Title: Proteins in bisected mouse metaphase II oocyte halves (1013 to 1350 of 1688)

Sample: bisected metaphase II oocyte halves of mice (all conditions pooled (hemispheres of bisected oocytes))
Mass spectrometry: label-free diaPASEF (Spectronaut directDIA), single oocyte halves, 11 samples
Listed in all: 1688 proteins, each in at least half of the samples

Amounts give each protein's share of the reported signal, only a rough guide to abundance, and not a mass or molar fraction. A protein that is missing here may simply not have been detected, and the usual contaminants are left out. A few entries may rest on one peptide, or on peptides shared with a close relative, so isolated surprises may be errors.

rank	gene	accession	description	amount (ppm)
1013	Gorasp2	Q99JX3	Golgi reassembly-stacking protein 2	98
1014	Eif4e3	Q9DBB5	Eukaryotic translation initiation factor 4E type 3	98
1015	Diaph1	O08808	Protein diaphanous homolog 1	98
1016	Eif2b1	Q99LC8	Translation initiation factor eIF2B subunit alpha	98
1017	Anxa5	P48036	Annexin A5	97
1018	Vps26a	P40336	Vacuolar protein sorting-associated protein 26A	97
1019	Rnf141	Q99MB7	RING finger protein 141	97
1020	Eif3c	Q8R1B4	Eukaryotic translation initiation factor 3 subunit C	97
1021	Psmd14	O35593	26S proteasome non-ATPase regulatory subunit 14	97
1022	Nup98	Q6PFD9	Nuclear pore complex protein Nup98-Nup96	96
1023	Acly	Q91V92	ATP-citrate synthase	96
1024	Slc3a2	P10852	Amino acid transporter heavy chain SLC3A2	96
1025	Epb41l2	Q80UE5	Isoform of O70318, Band 4.1-like protein 2	96
1026	Mtch1	Q791T5	Mitochondrial carrier homolog 1	96
1027	Pcca	Q91ZA3	Propionyl-CoA carboxylase alpha chain, mitochondrial	96
1028	Zp1	Q62005	Zona pellucida sperm-binding protein 1	96
1029	Hectd1	Q69ZR2	E3 ubiquitin-protein ligase HECTD1	95
1030	Lmna	P48678	Prelamin-A/C	95
1031	Thrap3	Q569Z6	Thyroid hormone receptor-associated protein 3	95
1032	Rap1gds1	E9Q912	Rap1 GTPase-GDP dissociation stimulator 1	95
1033	Psmd2	Q8VDM4	26S proteasome non-ATPase regulatory subunit 2	94
1034	Mcm2	P97310	DNA replication licensing factor MCM2	94
1035	Rpl36a	P83882	Large ribosomal subunit protein eL42	94
1036	Metap2	O08663	Methionine aminopeptidase 2	94
1037	Snx9	Q91VH2	Sorting nexin-9	94
1038	Huwe1	Q7TMY8	E3 ubiquitin-protein ligase HUWE1	94
1039	Rab5a	Q9CQD1	Ras-related protein Rab-5A	94
1040	Bmp15	Q9Z0L4	Bone morphogenetic protein 15	94
1041	Snrpa1	P57784	U2 small nuclear ribonucleoprotein A'	93
1042	Gatd3	Q9D172	Glutamine amidotransferase-like class 1 domain-containing protein 3, mitochondrial	93
1043	Sall4	Q8BX22	Sal-like protein 4	93
1044	Tardbp	Q921F2	TAR DNA-binding protein 43	93
1045	Pdpk1	Q9Z2A0	3-phosphoinositide-dependent protein kinase 1	93
1046	Psmd12	Q9D8W5	26S proteasome non-ATPase regulatory subunit 12	93
1047	Vma22	Q8VE99	Vacuolar ATPase assembly protein VMA22	93
1048	Cul4a	Q3TCH7	Cullin-4A	93
1049	Rbm8a	Q9CWZ3	RNA-binding protein 8A	93
1050	Eif3l	Q8QZY1	Eukaryotic translation initiation factor 3 subunit L	93
1051	Ndufb5	Q9CQH3	NADH dehydrogenase [ubiquinone] 1 beta subcomplex subunit 5, mitochondrial	92
1052	Nans	Q99J77	N-acetylneuraminate-9-phosphate synthase	92
1053	Xpo1	Q6P5F9	Exportin-1	92
1054	Ktn1	A0A087WNW3	Isoform of Q61595, Kinectin	92
1055	Etfa	Q99LC5	Electron transfer flavoprotein subunit alpha, mitochondrial	92
1056	Spry4	Q9WTP2	Protein sprouty homolog 4	91
1057	Lpin2	Q99PI5	Phosphatidate phosphatase LPIN2	91
1058	Eif3g	Q9Z1D1	Eukaryotic translation initiation factor 3 subunit G	91
1059	Septin7	O55131	Septin-7	91
1060	Ctnnb1	Q02248	Catenin beta-1	91
1061	Cys1	G3UZZ7	Isoform of Q8R4T1, Cystin-1	91
1062	Upp1	P52624	Uridine phosphorylase 1	91
1063	Chmp1a	Q921W0	Charged multivesicular body protein 1a	91
1064	Tm9sf4	Q8BH24	Transmembrane 9 superfamily member 4	91
1065	Wipi2	Q80W47	WD repeat domain phosphoinositide-interacting protein 2	91
1066	Psmc6	P62334	26S proteasome regulatory subunit 10B	90
1067	Stmn1	P54227	Stathmin	90
1068	Clybl	Q8R4N0	Citramalyl-CoA lyase, mitochondrial	90
1069	Gspt1	Q8R050	Eukaryotic peptide chain release factor GTP-binding subunit ERF3A	90
1070	Bst2	Q8R2Q8	Bone marrow stromal antigen 2	90
1071	Psma3	O70435	Proteasome subunit alpha type-3	89
1072	Obox5	G3X9P6	Oocyte-specific homeobox protein 5	89
1073	Ybx1	P62960	Y-box-binding protein 1	89
1074	Ap2m1	P84091	AP-2 complex subunit mu	89
1075	Sdhb	Q9CQA3	Succinate dehydrogenase [ubiquinone] iron-sulfur subunit, mitochondrial	89
1076	Rcn1	Q05186	Reticulocalbin-1	88
1077	Rpl9	P51410	Large ribosomal subunit protein uL6	88
1078	Lamtor2	Q9JHS3	Ragulator complex protein LAMTOR2	88
1079	Got2	P05202	Aspartate aminotransferase, mitochondrial	88
1080	Mcm4	P49717	DNA replication licensing factor MCM4	88
1081	Ctsd	P18242	Cathepsin D	87
1082	Gsdma	Q9EST1	Gasdermin-A	87
1083	Uqcrb	Q9D855	Cytochrome b-c1 complex subunit 7	87
1084	Nono	Q99K48	Non-POU domain-containing octamer-binding protein	87
1085	Usp19	Q3UJD6	Ubiquitin carboxyl-terminal hydrolase 19	87
1086	Tbc1d15	Q9CXF4	TBC1 domain family member 15	87
1087	mt-Co3	P00416	Cytochrome c oxidase subunit 3	86
1088	Ttll12	Q3UDE2	Tubulin--tyrosine ligase-like protein 12	86
1089	Grpel1	Q99LP6	GrpE protein homolog 1, mitochondrial	86
1090	Rmdn1	Q9DCV4	Regulator of microtubule dynamics protein 1	86
1091	Atg5	Q99J83	Autophagy protein 5	86
1092	Ubxn4	Q8VCH8	UBX domain-containing protein 4	86
1093	Gnai3	Q9DC51	Guanine nucleotide-binding protein G(i) subunit alpha-3	86
1094	Ivd	Q9JHI5	Isovaleryl-CoA dehydrogenase, mitochondrial	86
1095	Pgm2	Q7TSV4	Phosphopentomutase	86
1096	Isca1	Q9D924	Iron-sulfur cluster assembly 1 homolog, mitochondrial	86
1097	Pkp1	P97350	Plakophilin-1	86
1098	Sel1l	Q9Z2G6	Protein sel-1 homolog 1	86
1099	Sars1	P26638	Serine--tRNA ligase, cytoplasmic	86
1100	Cars1	Q9ER72	Cysteine--tRNA ligase, cytoplasmic	86
1101	Lsm1	Q8VC85	U6 snRNA-associated Sm-like protein LSm1	86
1102	Ociad1	Q9CRD0	OCIA domain-containing protein 1	86
1103	Micu1	Q8VCX5	Calcium uptake protein 1, mitochondrial	86
1104	Ola1	Q9CZ30	Obg-like ATPase 1	85
1105	Pgrmc2	Q80UU9	Membrane-associated progesterone receptor component 2	85
1106	Cdc34	Q8CFI2	Ubiquitin-conjugating enzyme E2 R1	85
1107	Ppp4c	P97470	Serine/threonine-protein phosphatase 4 catalytic subunit	85
1108	Eif4g2	Q62448	Eukaryotic translation initiation factor 4 gamma 2	85
1109	Sgta	Q8BJU0	Small glutamine-rich tetratricopeptide repeat-containing protein alpha	85
1110	Fxr2	Q6P5B5	Isoform of Q9WVR4, Fragile X mental retardation syndrome-related protein 2	85
1111	Nadk2	Q8C5H8	NAD kinase 2, mitochondrial	85
1112	Carnmt1	Q80UY1	Carnosine N-methyltransferase	85
1113	Dpm1	O70152	Dolichol-phosphate mannosyltransferase subunit 1	85
1114	Elavl1	P70372	ELAV-like protein 1	85
1115	Ssb	P32067	Lupus La protein homolog	85
1116	Hmox2	O70252	Heme oxygenase 2	85
1117	Ccndbp1	Q3TVC7	Cyclin-D1-binding protein 1	85
1118	Ehd4	Q9EQP2	EH domain-containing protein 4	85
1119	Psmd4	O35226	26S proteasome non-ATPase regulatory subunit 4	84
1120	Etf1	Q8BWY3	Eukaryotic peptide chain release factor subunit 1	84
1121	Pik3r1	P26450	Phosphatidylinositol 3-kinase regulatory subunit alpha	84
1122	Strap	Q9Z1Z2	Serine-threonine kinase receptor-associated protein	84
1123	Ppp5c	Q60676	Serine/threonine-protein phosphatase 5	83
1124	Fth1	P09528	Ferritin heavy chain	83
1125	Htra2	Q9JIY5	Serine protease HTRA2, mitochondrial	83
1126	Clint1	Q5SUH6	Isoform of Q99KN9, Clathrin interactor 1	83
1127	Ero1b	Q8R2E9	ERO1-like protein beta	83
1128	Cks2	P56390	Cyclin-dependent kinases regulatory subunit 2	83
1129	Eif5	P59325	Eukaryotic translation initiation factor 5	83
1130	Usp14	Q9JMA1	Ubiquitin carboxyl-terminal hydrolase 14	82
1131	Polr2g	P62488	DNA-directed RNA polymerase II subunit RPB7	82
1132	Pik3cd	B0QZL5	Isoform of O35904, Phosphatidylinositol-4,5-bisphosphate 3-kinase	82
1133	Tfg	Q9Z1A1	Isoform of Q9Z1A1, Trk-fused gene	82
1134	Rcn2	Q8BP92	Reticulocalbin-2	82
1135	Cyc1	Q9D0M3	Cytochrome c1, heme protein, mitochondrial	82
1136	Obox2	E9PXV9	Inactive oocyte-specific homeobox protein 2	82
1137	Pabpn1l	Q5XFR0	Embryonic polyadenylate-binding protein 2	81
1138	Fus	P56959	RNA-binding protein FUS	81
1139	Mthfd2	P18155	Bifunctional methylenetetrahydrofolate dehydrogenase/cyclohydrolase, mitochondrial	81
1140	RtcA	Q9D7H3	RNA 3'-terminal phosphate cyclase	81
1141	Mphosph6	Q9D1Q1	M-phase phosphoprotein 6	81
1142	Tomm40	Q9QYA2	Mitochondrial import receptor subunit TOM40 homolog	80
1143	Arpc3	Q9JM76	Actin-related protein 2/3 complex subunit 3	80
1144	Eif2b4	Q61749	Translation initiation factor eIF2B subunit delta	80
1145	Myo6	Q64331	Unconventional myosin-VI	80
1146	Chmp4b	Q9D8B3	Charged multivesicular body protein 4b	80
1147	Oxsr1	Q6P9R2	Serine/threonine-protein kinase OSR1	80
1148	Agr3	Q8R3W7	Anterior gradient protein 3	80
1149	Rps15	P62843	Small ribosomal subunit protein uS19	80
1150	Pfkl	P12382	ATP-dependent 6-phosphofructokinase, liver type	80
1151	Crip1	P63254	Cysteine-rich protein 1	80
1152	Slc30a3	P97441	Probable proton-coupled zinc antiporter SLC30A3	79
1153	Sec24c	A0A286YDI8	Isoform of G3X972, Sec24-related gene family, member C (S. cerevisiae)	79
1154	Ctps1	P70698	CTP synthase 1	79
1155	Kpna6	O35345	Importin subunit alpha-7	79
1156	Mapk1	P63085	Mitogen-activated protein kinase 1	79
1157	Erh	P84089	Enhancer of rudimentary homolog	79
1158	Sae1	Q9R1T2	SUMO-activating enzyme subunit 1	79
1159	Eif1/Eif1b	P48024	Eukaryotic translation initiation factor 1	79
1160	Cnn3	Q9DAW9	Calponin-3	79
1161	Dnajc9	Q91WN1	DnaJ homolog subfamily C member 9	78
1162	Mpst	Q99J99	3-mercaptopyruvate sulfurtransferase	78
1163	Hspa2	P17156	Heat shock-related 70 kDa protein 2	78
1164	Pcmt1	P23506	Protein-L-isoaspartate(D-aspartate) O-methyltransferase	78
1165	H2ac21	Q64522	Histone H2A type 2-B	78
1166	Glud1	P26443	Glutamate dehydrogenase 1, mitochondrial	78
1167	Serpinb3a	G3X9V8	Serine (or cysteine) peptidase inhibitor, clade B (ovalbumin), member 3A	78
1168	Rab18	P35293	Ras-related protein Rab-18	78
1169	Serpinh1	P19324	Serpin H1	77
1170	Rer1	Q9CQU3	Protein RER1	77
1171	Paip2b	Q91W45	Polyadenylate-binding protein-interacting protein 2B	77
1172	Hnrnpul2	Q00PI9	Heterogeneous nuclear ribonucleoprotein U-like protein 2	76
1173	Stx12	Q9ER00	Syntaxin-12	76
1174	Echdc3	Q9D7J9	Enoyl-CoA hydratase domain-containing protein 3, mitochondrial	76
1175	Fbxo7	Q3U7U3	F-box only protein 7	76
1176	Relch	Q148V7	RAB11-binding protein RELCH	76
1177	Coasy	Q9DBL7	Bifunctional coenzyme A synthase	76
1178	Prkaca/Prkacb	P05132	cAMP-dependent protein kinase catalytic subunit alpha	76
1179	Sumo2	P61957	Small ubiquitin-related modifier 2	76
1180	Ugp2	Q91ZJ5	UTP--glucose-1-phosphate uridylyltransferase	76
1181	Ciao2b	Q9D187	Cytosolic iron-sulfur assembly component 2B	76
1182	Sfn	O70456	14-3-3 protein sigma	76
1183	Rtcb	Q99LF4	RNA-splicing ligase RtcB homolog	76
1184	Septin11	Q8C1B7	Septin-11	76
1185	Arfip1	G5E8V9	Arfaptin-1	75
1186	Ano10	Q8BH79	Anoctamin-10	75
1187	Qdpr	Q8BVI4	Dihydropteridine reductase	75
1188	Btg4	O70552	Protein BTG4	74
1189	Echdc1	Q9D9V3	Ethylmalonyl-CoA decarboxylase	74
1190	Cops7b	Q8BV13	COP9 signalosome complex subunit 7b	74
1191	Nudt14	Q9D142	Uridine diphosphate glucose pyrophosphatase NUDT14	74
1192	Cttn	Q60598	Src substrate cortactin	74
1193	Mlycd	Q99J39	Malonyl-CoA decarboxylase, mitochondrial	74
1194	Letm1	Q9Z2I0	Mitochondrial proton/calcium exchanger protein	74
1195	Sin3a	Q60520	Paired amphipathic helix protein Sin3a	74
1196	Stx17	Q9D0I4	Syntaxin-17	74
1197	Dlgap5	A0A0R4J0G7	Isoform of Q8K4R9, Disks large-associated protein 5	74
1198	Wbp2	P97765	WW domain-binding protein 2	73
1199	Cdc37	Q61081	Hsp90 co-chaperone Cdc37	73
1200	Ndufb4	Q9CQC7	NADH dehydrogenase [ubiquinone] 1 beta subcomplex subunit 4	72
1201	Arhgap12	Q8C0D4	Rho GTPase-activating protein 12	72
1202	Clpp	O88696	ATP-dependent Clp protease proteolytic subunit, mitochondrial	72
1203	Mapre2	Q8R001	Microtubule-associated protein RP/EB family member 2	72
1204	Srrm2	Q8BTI8	Serine/arginine repetitive matrix protein 2	72
1205	Cit	P49025	Citron Rho-interacting kinase	72
1206	Rnh1	Q91VI7	Ribonuclease inhibitor	72
1207	Chek1	O35280	Serine/threonine-protein kinase Chk1	72
1208	Ythdf1/Ythdf3	P59326	YTH domain-containing family protein 1	71
1209	Abcf1	Q6P542	ATP-binding cassette sub-family F member 1	71
1210	Ctps2	P70303	CTP synthase 2	71
1211	Eif3f	Q9DCH4	Eukaryotic translation initiation factor 3 subunit F	71
1212	Nopchap1	Q9CX66	NOP protein chaperone 1	71
1213	Bag6	Q9Z1R2	Large proline-rich protein BAG6	71
1214	Hnrnpdl	Q9Z130	Heterogeneous nuclear ribonucleoprotein D-like	71
1215	Lypla2	Q9WTL7	Acyl-protein thioesterase 2	71
1216	Capza2	P47754	F-actin-capping protein subunit alpha-2	71
1217	Dctn2	Q99KJ8	Dynactin subunit 2	71
1218	Ndufs3	Q9DCT2	NADH dehydrogenase [ubiquinone] iron-sulfur protein 3, mitochondrial	71
1219	Ap1m1	P35585	AP-1 complex subunit mu-1	70
1220	Ipo9	Q91YE6	Importin-9	70
1221	Hapln1	Q9QUP5	Hyaluronan and proteoglycan link protein 1	70
1222	Pabpc4	A3KFU5	Isoform of Q6PHQ9, Polyadenylate-binding protein	70
1223	Iscu	Q9D7P6	Iron-sulfur cluster assembly enzyme ISCU	70
1224	Ap1m2	Q9WVP1	AP-1 complex subunit mu-2	70
1225	Nudcd3	Q8R1N4	NudC domain-containing protein 3	70
1226	Tsn	Q62348	Translin	69
1227	Srpk1	O70551	SRSF protein kinase 1	69
1228	Cap1	P40124	Adenylyl cyclase-associated protein 1	69
1229	Rps6ka3	P18654	Ribosomal protein S6 kinase alpha-3	69
1230	Acsl1	P41216	Long-chain-fatty-acid--CoA ligase 1	69
1231	Uqcc2	Q9CQY6	Ubiquinol-cytochrome c reductase complex assembly factor 2	69
1232	Dtx2	Q8R3P2	Probable E3 ubiquitin-protein ligase DTX2	69
1233	Ufd1	P70362	Ubiquitin recognition factor in ER-associated degradation protein 1	69
1234	Serpinf1	P97298	Pigment epithelium-derived factor	69
1235	Psmb5	O55234	Proteasome subunit beta type-5	69
1236	Csde1	Q91W50	Cold shock domain-containing protein E1	69
1237	Gnas	P63094	Guanine nucleotide-binding protein G(s) subunit alpha isoforms short	69
1238	Gfpt1	P47856	Glutamine--fructose-6-phosphate aminotransferase [isomerizing] 1	68
1239	Hnrnpr	Q8VHM5	Heterogeneous nuclear ribonucleoprotein R	68
1240	Ppp4r1	Q8K2V1	Serine/threonine-protein phosphatase 4 regulatory subunit 1	67
1241	Psmb4	P99026	Proteasome subunit beta type-4	67
1242	Amy1	P00687	Alpha-amylase 1	67
1243	Tulp3	O88413	Tubby-related protein 3	67
1244	Acadsb	Q9DBL1	Short/branched chain specific acyl-CoA dehydrogenase, mitochondrial	67
1245	Gpaa1	Q9WTK3	GPI-anchor transamidase component GPAA1	67
1246	Grb2	Q60631	Growth factor receptor-bound protein 2	67
1247	Apex1	P28352	DNA repair nuclease/redox regulator APEX1	66
1248	Kif23	E9Q5G3	Kinesin-like protein KIF23	66
1249	Slc44a2	Q8BY89	Choline transporter-like protein 2	66
1250	Ndc1	Q8VCB1	Nucleoporin NDC1	66
1251	Sucla2	Q9Z2I9	Succinate--CoA ligase [ADP-forming] subunit beta, mitochondrial	66
1252	Mfsd1	Q9DC37	Lysosomal dipeptide transporter MFSD1	65
1253	Atp5pd	Q9DCX2	ATP synthase peripheral stalk subunit d, mitochondrial	65
1254	Sf3b1	Q99NB9	Splicing factor 3B subunit 1	65
1255	Dars1	Q922B2	Aspartate--tRNA ligase, cytoplasmic	65
1256	Ndufa9	Q9DC69	NADH dehydrogenase [ubiquinone] 1 alpha subcomplex subunit 9, mitochondrial	65
1257	Hdac6	Q9Z2V5	Protein deacetylase HDAC6	65
1258	Prkcd	P28867	Protein kinase C delta type	65
1259	Eif3d	O70194	Eukaryotic translation initiation factor 3 subunit D	65
1260	Mtatp8	P03930	ATP synthase F(0) complex subunit 8	65
1261	Ipo7	Q9EPL8	Importin-7	64
1262	Serpinb5	P70124	Serpin B5	64
1263	Clptm1	Q8VBZ3	Putative lipid scramblase CLPTM1	64
1264	Nln	Q91YP2	Neurolysin, mitochondrial	64
1265	Ngly1	Q9JI78	Peptide-N(4)-(N-acetyl-beta-glucosaminyl)asparagine amidase	64
1266	Nfs1	Q9Z1J3	Cysteine desulfurase	64
1267	Uvrag	Q8K245	UV radiation resistance-associated protein	64
1268	Myl1/Myl4	P05977	Myosin light chain 1/3, skeletal muscle isoform	64
1269	Hscb	Q8K3A0	Iron-sulfur cluster co-chaperone protein HscB	63
1270	Rbbp4	Q60972	Histone-binding protein RBBP4	63
1271	Cul2	Q9D4H8	Cullin-2	63
1272	Pccb	Q99MN9	Propionyl-CoA carboxylase beta chain, mitochondrial	63
1273	Aars1	Q8BGQ7	Alanine--tRNA ligase, cytoplasmic	63
1274	Mgat4a	Q812G0	Alpha-1,3-mannosyl-glycoprotein 4-beta-N-acetylglucosaminyltransferase A	63
1275	Chordc1	Q9D1P4	Cysteine and histidine-rich domain-containing protein 1	63
1276	Kynu	Q9CXF0	Kynureninase	62
1277	Tmpo	Q61029	Lamina-associated polypeptide 2, isoforms beta/delta/epsilon/gamma	62
1278	Tecr	Q9CY27	Very-long-chain enoyl-CoA reductase	62
1279	Nherf1	P70441	Na(+)/H(+) exchange regulatory cofactor NHE-RF1	62
1280	S100a10	P08207	Protein S100-A10	62
1281	Tmem168	Q91VX9	Transmembrane protein 168	62
1282	Ndufab1	Q9CR21	Acyl carrier protein, mitochondrial	61
1283	Xrcc5	P27641	X-ray repair cross-complementing protein 5	61
1284	Fbln1	Q08879	Fibulin-1	61
1285	Eefsec	Q9JHW4	Selenocysteine-specific elongation factor	61
1286	Ddx39b	Q9Z1N5	Spliceosome RNA helicase Ddx39b	61
1287	Psme3	P61290	Proteasome activator complex subunit 3	61
1288	Tra2b	P62996	Transformer-2 protein homolog beta	61
1289	Nrdc	Q8BHG1	Nardilysin	61
1290	Ldha	P06151	L-lactate dehydrogenase A chain	60
1291	Hnrnpm	Q9D0E1	Heterogeneous nuclear ribonucleoprotein M	60
1292	Gsto1	O09131	Glutathione S-transferase omega-1	60
1293	Ddx4	Q3V086	Isoform of Q61496, RNA helicase	60
1294	Timm13	P62075	Mitochondrial import inner membrane translocase subunit Tim13	60
1295	Nt5c2	Q3V1L4	Cytosolic purine 5'-nucleotidase	60
1296	Dcxr	Q91X52	L-xylulose reductase	60
1297	Ppid	Q9CR16	Peptidyl-prolyl cis-trans isomerase D	60
1298	Cenpf	E9Q3P4	Centromere protein F	60
1299	Puf60	Q3UEB3	Poly(U)-binding-splicing factor PUF60	60
1300	Snrpd2	P62317	Small nuclear ribonucleoprotein Sm D2	60
1301	Arl3	Q9WUL7	ADP-ribosylation factor-like protein 3	59
1302	Hpf1	Q8CFE2	Histone PARylation factor 1	59
1303	Fen1	P39749	Flap endonuclease 1	59
1304	Degs1	O09005	Sphingolipid delta(4)-desaturase DES1	59
1305	Hsd17b8	P50171	(3R)-3-hydroxyacyl-CoA dehydrogenase	59
1306	Ap2s1	P62743	AP-2 complex subunit sigma	59
1307	Bet1	O35623	BET1 homolog	59
1308	Rab8a	P55258	Ras-related protein Rab-8A	59
1309	Scamp3	O35609	Secretory carrier-associated membrane protein 3	59
1310	Acyp1	P56376	Acylphosphatase-1	58
1311	Rps24	P62849	Small ribosomal subunit protein eS24	58
1312	Lactb	Q9EP89	Serine beta-lactamase-like protein LACTB, mitochondrial	58
1313	Gpx4	O70325	Phospholipid hydroperoxide glutathione peroxidase GPX4	58
1314	Tcl1b1	P56840	Protein TCL1B1	57
1315	Tmem165	P52875	Putative divalent cation/proton antiporter TMEM165	57
1316	Cab39l	Q9DB16	Calcium-binding protein 39-like	57
1317	Mcm7	Q61881	DNA replication licensing factor MCM7	57
1318	Atp5f1e	P56382	ATP synthase F(1) complex subunit epsilon, mitochondrial	57
1319	Sptan1	P16546	Spectrin alpha chain, non-erythrocytic 1	57
1320	Fbxw13	Q8BI57	F-box and WD-40 domain protein 13	57
1321	Matr3	Q8K310	Matrin-3	57
1322	Rsu1	Q01730	Ras suppressor protein 1	56
1323	Xrcc6	P23475	X-ray repair cross-complementing protein 6	56
1324	Ppp2cb	P62715	Serine/threonine-protein phosphatase 2A catalytic subunit beta isoform	56
1325	Napa	Q9DB05	Alpha-soluble NSF attachment protein	56
1326	Esyt1	Q3U7R1	Extended synaptotagmin-1	56
1327	Mcm6	P97311	DNA replication licensing factor MCM6	56
1328	Mindy3	Q9CV28	Ubiquitin carboxyl-terminal hydrolase MINDY-3	56
1329	Nubpl	Q9CWD8	Iron-sulfur cluster transfer protein NUBPL	56
1330	Erlin1	Q91X78	Erlin-1	56
1331	Pin1rt1	Q3ULQ2	Peptidyl-prolyl cis-trans isomerase	56
1332	Ppp2r2a	Q6P1F6	Serine/threonine-protein phosphatase 2A 55 kDa regulatory subunit B alpha isoform	56
1333	Dnajb4	Q9D832	DnaJ homolog subfamily B member 4	56
1334	Nomo1	Q6GQT9	BOS complex subunit NOMO1	56
1335	Pde3a	Q9Z0X4	cGMP-inhibited 3',5'-cyclic phosphodiesterase 3A	56
1336	Glod4	Q9CPV4	Glyoxalase domain-containing protein 4	55
1337	Rabggta	Q9JHK4	Geranylgeranyl transferase type-2 subunit alpha	55
1338	Vta1	Q9CR26	Vacuolar protein sorting-associated protein VTA1 homolog	55
1339	Tigar	Q8BZA9	Fructose-2,6-bisphosphatase TIGAR	55
1340	Psmd7	P26516	26S proteasome non-ATPase regulatory subunit 7	55
1341	Cnot7	Q60809	CCR4-NOT transcription complex subunit 7	55
1342	Os9	Q8K2C7	Protein OS-9	55
1343	Psmc4	P54775	26S proteasome regulatory subunit 6B	55
1344	Lsm4	Q9QXA5	U6 snRNA-associated Sm-like protein LSm4	55
1345	Mthfd1l	Q3V3R1	Monofunctional C1-tetrahydrofolate synthase, mitochondrial	55
1346	Trappc6b	Q9D289	Trafficking protein particle complex subunit 6B	55
1347	Psmc3	O88685	26S proteasome regulatory subunit 6A	55
1348	Vma21	Q78T54	Vacuolar ATPase assembly integral membrane protein Vma21	55
1349	Psma7	Q9Z2U0	Proteasome subunit alpha type-7	55
1350	Ccdc69	Q3TCJ8	Coiled-coil domain-containing protein 69	55